3-Hydroxy-3-methyl-2-oxopentanoic acid

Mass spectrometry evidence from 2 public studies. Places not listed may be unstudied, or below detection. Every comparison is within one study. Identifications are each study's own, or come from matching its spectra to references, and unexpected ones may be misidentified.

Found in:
  fruit (Eriobotrya japonica) — 1 study
  fruit (Prunus armeniaca) — 1 study

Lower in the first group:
  fruit of apricot cultivar Chuanzhihong stored at 25 °C; 8 days vs 0 days of storage, water control: 2.1x (n=3)